Danio rerio col6a3 (Collagen, type VI, alpha 3)

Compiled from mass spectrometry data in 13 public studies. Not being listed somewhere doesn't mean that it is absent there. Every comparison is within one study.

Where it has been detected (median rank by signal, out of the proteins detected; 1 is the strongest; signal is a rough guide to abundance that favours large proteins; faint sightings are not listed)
testis  #32 of 1100 (1 study)
gastrointestinal tract  #75 of 1700 (1 study)
larva  #230 of 6000 (1 study)
eye  #260 of 2700 (1 study)
atrium  #640 of 5300 (1 study)
heart ventricle  #220 of 440 (1 study)
ventricle  #810 of 5000 (1 study)
embryo  #1100 of 7700 (1 study)
gut  #290 of 480 (1 study)
sperm  #1000 of 4700 (1 study)
larval trunk  #1200 of 5700 (1 study)
heart  #810 of 1200 (1 study)
liver  #1700 of 3000 (2 studies, 100 to 3200)

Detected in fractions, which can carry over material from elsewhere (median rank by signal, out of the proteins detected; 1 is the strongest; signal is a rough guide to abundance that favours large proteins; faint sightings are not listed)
heart ventricle, decellularized extracellular matrix  #5 of 360 (1 study)
heart ventricle, half-decellularized extracellular matrix  #8 of 370 (1 study)
skeletal muscle, mitochondria  #310 of 1100 (1 study)

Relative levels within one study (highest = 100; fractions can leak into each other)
fractions of heart ventricle: decellularized extracellular matrix 100, half-decellularized extracellular matrix 40, whole 1

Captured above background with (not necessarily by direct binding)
fully decellularized vs native whole ventricles, in ventricles of adult zebrafish hearts: 76× (n=3)
half-decellularized vs native whole ventricles, in ventricles of adult zebrafish hearts: 32× (n=3)